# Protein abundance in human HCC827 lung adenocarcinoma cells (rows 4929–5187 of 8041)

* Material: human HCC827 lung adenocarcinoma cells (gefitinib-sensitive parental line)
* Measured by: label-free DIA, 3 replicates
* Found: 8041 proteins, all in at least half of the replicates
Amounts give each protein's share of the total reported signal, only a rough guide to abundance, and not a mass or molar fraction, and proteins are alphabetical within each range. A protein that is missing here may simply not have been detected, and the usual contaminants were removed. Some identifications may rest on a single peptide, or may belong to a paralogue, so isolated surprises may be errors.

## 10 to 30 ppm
* ABHD14B
* ABHD4
* ACADSB
* ACP6
* ACSM3
* ACTC1
* ADAT2
* ADPGK
* AK6
* ANO6
* ARHGEF26
* ARHGEF7
* ARIH2
* ARL4C
* ARNT
* ARSB
* ATF1
* ATG12
* ATP11C
* AZGP1
* B4GALT1
* BCAT1
* BEND3
* BICC1
* BLTP3B
* BNIP1
* BRD4
* C18orf21
* C2CD5
* CAPN5
* CASTOR2
* CD81
* CDC123
* CDC42EP3
* CDS2
* CEP131
* CFAP36
* CFAP418
* CHAF1B
* CHMP1A
* CIAO2B
* CNPY3
* COA4
* COG5
* COMMD3
* COMTD1
* COX15
* COX20
* CPNE2
* CWC15
* CXorf38
* DDX28
* DGAT1
* DHX40
* DPF2
* DPYD
* DYNC2LI1
* DYNLL2
* EDEM2
* EIF2AK4
* EIF4ENIF1
* ELFN2
* ELOVL1
* ERRFI1
* EXOSC3
* FAM241A
* FANCD2
* FASTKD1
* FBRSL1
* FBXO21
* FBXW11
* FOXP4
* GABARAP
* GET4
* GNPTG
* GON4L
* GPC1
* GTF2A2
* HACL1
* HAUS3
* HECW2
* HOMEZ
* HSD17B11
* HSF1
* HUS1
* IBA57
* ICA1
* IDS
* IKBIP
* INCENP
* INTS13
* IP6K1
* JMJD1C
* JTB
* KDELR1
* KIAA0930
* KIF3B
* KLHDC2
* KNSTRN
* LMBRD2
* LNX2
* LPIN1
* LRCH3
* LRCH4
* LRPAP1
* LRRC57
* LSM14A
* MANEA
* MAP2K7
* MAPK7
* MB
* MBLAC2
* MBTPS2
* MCAM
* MED8
* METTL18
* MIEF2
* MIS18BP1
* MKRN2
* MMTAG2
* MRPL54
* MRPS16
* MTG2
* MTMR3
* MUL1
* MYEF2
* MYO5B
* NCAPH2
* NDUFA3
* NDUFAF3
* NDUFB9
* NFIB
* NLRX1
* NRIP1
* NSMCE3
* NUDT18
* NUFIP1
* NUMB
* PAM16
* PARG
* PARP12
* PBK
* PCNX3
* PDXP
* PGS1
* PIMREG
* PLA2G4A
* PLAU
* PLAUR
* PLCH1
* POGLUT2
* PPIL2
* PPP2R3A
* PRKAB2
* PRKAG2
* PRKCE
* PRMT6
* PRORP
* PTGS2
* PTPRA
* RAB17
* RAB34
* RAB3IL1
* RABAC1
* RABEP2
* RB1
* RB1CC1
* RCN2
* REEP4
* RHBDD3
* RHBDF2
* RHOB
* RICTOR
* RNF113A
* RNF123
* RNF14
* RNF25
* RP2
* RPL36AL
* RPRD1A
* RRAGA
* RRM2B
* RRN3
* RUNX1
* RXRB
* SAMD4A
* SAP130
* SCLY
* SCRN2
* SEC14L1
* SEL1L
* SETDB1
* SGO2
* SGPP1
* SHC1
* SHROOM2
* SIAE
* SIL1
* SIX4
* SKA1
* SLC12A7
* SLC44A2
* SLC6A9
* SMIM12
* SMIM8
* SPATA20
* SRCAP
* ST14
* STK39
* STXBP5
* SVIP
* SYF2
* TADA3
* TAP1
* TARS3
* TBC1D10B
* TDRD7
* THTPA
* TIA1
* TIMM10
* TLCD3A
* TMEM115
* TMEM123
* TMEM161A
* TMEM165
* TMF1
* TOM1L2
* TRAPPC5
* TRIM32
* TRIP6
* TRPC4AP
* TSC22D2
* TSR2
* TTC17
* TTYH3
* TUBG1
* TUBGCP5
* TXNL4A
* TYW1
* UBAP1
* UBE2B
* UBE2L6
* UBE2Q1
* UBE2R2
* URM1
* USP16
* VKORC1L1
* VPS4A
* VTI1B
* WDR91
* WTAP
* YEATS2
* YEATS4
* YIPF4
* ZBTB21
* ZC3H4
* ZCCHC9
* ZNF644
* ZSWIM8